ARHG, ARHG protein in Homo sapiens [Q6ICQ8]

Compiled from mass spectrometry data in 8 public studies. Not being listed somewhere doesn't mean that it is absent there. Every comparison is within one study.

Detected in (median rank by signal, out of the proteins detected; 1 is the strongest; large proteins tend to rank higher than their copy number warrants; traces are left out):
* craniopharyngioma [no. 860 of 5300 (1 study)]
* T2 cells [no. 1000 of 4700 (1 study)]
* T24 cells [no. 1300 of 5700 (1 study)]
* coronary artery smooth muscle cells [no. 1000 of 3600 (2 studies, 910 to 1100)]
* blood platelets [no. 1300 of 4100 (1 study)]
* hTERT-BJ-5ta fibroblasts [no. 1300 of 2300 (1 study)]

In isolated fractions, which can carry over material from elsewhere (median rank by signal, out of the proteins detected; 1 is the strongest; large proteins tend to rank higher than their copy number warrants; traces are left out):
* monocyte-derived macrophages, cell surface [no. 47 of 890 (1 study)]